## Eukaryotic translation initiation factor 2 subunit gamma (GCD11), Saccharomyces cerevisiae

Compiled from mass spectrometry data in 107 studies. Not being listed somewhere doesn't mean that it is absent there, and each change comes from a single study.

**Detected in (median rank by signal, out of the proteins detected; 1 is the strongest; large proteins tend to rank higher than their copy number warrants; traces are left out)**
cultured cells; rank 300 of 2800 (93 studies, middle half 220 to 430)
meiotic cells; rank 330 of 2600 (1 study)
colonies; rank 570 of 2500 (1 study)
yeast bread (Triticum aestivum with Saccharomyces cerevisiae); rank 800 of 1400 (1 study)

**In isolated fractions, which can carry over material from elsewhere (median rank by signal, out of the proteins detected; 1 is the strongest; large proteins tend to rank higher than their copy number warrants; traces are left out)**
cultured cells, crude membranes; rank 130 of 3500 (1 study)
cultured cells, insoluble fraction; rank 160 of 3000 (2 studies, 150 to 160)
cultured cells, polysome fraction F2 (disomes); rank 93 of 920 (1 study)
cultured cells, 78,000 g pellet; rank 170 of 2800 (1 study)
cultured cells, monosome fraction F1; rank 99 of 1000 (1 study)
cultured cells, polysome fraction F3; rank 100 of 840 (1 study)
cultured cells, polysome fraction F4; rank 110 of 810 (1 study)
cultured cells, cytosol; rank 220 of 2600 (1 study)
cultured cells, soluble fraction; rank 210 of 2200 (4 studies, 150 to 220)
cultured cells, 24,000 g pellet; rank 270 of 3400 (1 study)
cultured cells, heavy polysome fraction F5; rank 120 of 680 (1 study)
cultured cells, chromatin; rank 330 of 4300 (2 studies, 310 to 350)
cultured cells, size-exclusion fraction 6 (high molecular weight); rank 130 of 580 (1 study)
cultured cells, size-exclusion fraction 5 (high molecular weight); rank 140 of 610 (1 study)
cultured cells, 12,000 g pellet; rank 390 of 3600 (1 study)
cultured cells, 1,000 g pellet; rank 590 of 3900 (1 study)
cultured cells, 3,000 g pellet; rank 600 of 3900 (1 study)
cultured cells, nucleus; rank 570 of 3400 (2 studies, 310 to 830)
cultured cells, 6,000 g pellet; rank 640 of 4000 (1 study)
cultured cells, ribosomes; rank 440 of 1900 (1 study)
cultured cells, carbonate-washed membranes; rank 730 of 2900 (1 study)
cultured cells, mitochondria; rank 810 of 3500 (2 studies, 620 to 1000)

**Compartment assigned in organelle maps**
cytosol; yeast cells

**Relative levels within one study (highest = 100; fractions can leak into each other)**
fractions of cultured cells: crude membranes 100, whole 74, ER membranes, Rtn1 immunoisolation 50, carbonate-washed membranes 29
fractions of cultured cells: 30 kDa filter retentate 100, 50 kDa filter retentate 29, 100 kDa filter retentate 28
fractions of cultured cells: 78,000 g pellet 100, cytosol 74, 24,000 g pellet 43, 12,000 g pellet 28, down to 6,000 g pellet 22

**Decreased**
wild-type Saccharomyces cerevisiae cells grown in SCD medium | tunicamycin (4 h) vs untreated | 1.7x (n=4)
Saccharomyces cerevisiae cells in culture, treated with bortezomib | heat stress 37 °C for 30 min vs 25 °C, both with bortezomib | 1.5x (n=3)
whole-cell homogenate of Saccharomyces cerevisiae (strain SSY122) cells grown in SCD medium | 2 ug/ml tunicamycin (3 h) vs untreated | 1.5x (n=3)
Saccharomyces cerevisiae cells | ethanol vs glucose as carbon source, wild type | 1.7x (n=4)

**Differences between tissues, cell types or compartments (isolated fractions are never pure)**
high-speed sedimentation fractions of cross-linked lysate of Saccharomyces cerevisiae cells expressing Myc-tagged Tpk3 | pellet vs supernatant fraction, unstressed | 2.5x lower (n=3)
Saccharomyces cerevisiae cells expressing Elo3 bait grown in SCD complete medium | Elo3-isolated ER membranes vs whole cell lysate | 2.4x lower (n=3)
Saccharomyces cerevisiae cells expressing Rtn1 bait grown in SCD complete medium | Rtn1-isolated ER membranes vs whole cell lysate | 2.4x lower (n=3)

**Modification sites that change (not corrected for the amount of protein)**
S121 phosphorylation (P32481): Saccharomyces cerevisiae cells grown in synthetic dextrose complete medium | rapamycin for 1 h vs untreated, in npr1 deletion cells | 1.9x lower (n=3)
S121 phosphorylation (P32481): Saccharomyces cerevisiae wild-type cells grown in synthetic dextrose complete medium | nitrogen starvation vs exponential growth, wild type | 2.2x lower (n=6)
S312 phosphorylation (P32481): Saccharomyces cerevisiae BY4741 cells | starvation vs exponential growth | 1.9x lower (n=2)
S489 phosphorylation (P32481): Saccharomyces cerevisiae wild-type cells grown in synthetic dextrose complete medium | nitrogen starvation vs exponential growth, wild type | 1.7x higher (n=6)
T445 phosphorylation (P32481): Saccharomyces cerevisiae wild-type cells grown in synthetic dextrose complete medium | nitrogen starvation vs exponential growth, wild type | 2x higher (n=6)